## CYC2 – Cytochrome c mitochondrial import factor CYC2 in Saccharomyces cerevisiae

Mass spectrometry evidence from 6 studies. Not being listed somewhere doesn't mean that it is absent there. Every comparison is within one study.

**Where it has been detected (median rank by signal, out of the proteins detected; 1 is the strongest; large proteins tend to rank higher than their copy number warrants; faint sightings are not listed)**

cultured cells; #2200 of 4400 (1 study)

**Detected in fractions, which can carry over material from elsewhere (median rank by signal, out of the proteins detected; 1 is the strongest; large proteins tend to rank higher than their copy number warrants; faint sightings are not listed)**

cultured cells, chromatin; #1200 of 4600 (1 study)

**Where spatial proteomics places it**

mitochondrion; yeast cells

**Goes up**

tunicamycin (4 h) vs untreated, in wild-type Saccharomyces cerevisiae cells grown in SCD medium: 1.6× (n=4)
2 ug/ml tunicamycin (3 h) vs untreated, in whole-cell homogenate of Saccharomyces cerevisiae (strain SSY122) cells grown in SCD medium: quantified only in tunicamycin (n=3)

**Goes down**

PSD1 overexpression import stress vs no stress, in whole-cell lysates of W303 yeast expressing V5-Pdr3: 1.6× (n=3)

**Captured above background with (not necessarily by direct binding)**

Psd1-His vs untagged wild type, in Psd1-His containing complexes from mitochondria of Saccharomyces cerevisiae: 2.9× (n=4)